# Xenopus laevis 10 kDa chaperonin (hspe1.L)

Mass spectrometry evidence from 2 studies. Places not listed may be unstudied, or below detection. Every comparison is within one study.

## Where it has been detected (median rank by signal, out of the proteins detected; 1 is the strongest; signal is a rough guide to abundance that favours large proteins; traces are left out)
• D11 blastomere; rank 69 of 430 (1 study)
• animal cap blastomeres; rank 160 of 740 (1 study)

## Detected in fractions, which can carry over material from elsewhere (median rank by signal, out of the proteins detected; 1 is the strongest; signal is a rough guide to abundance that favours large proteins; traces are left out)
• D11 blastomere, aspirated subcellular portion; rank 74 of 1200 (1 study)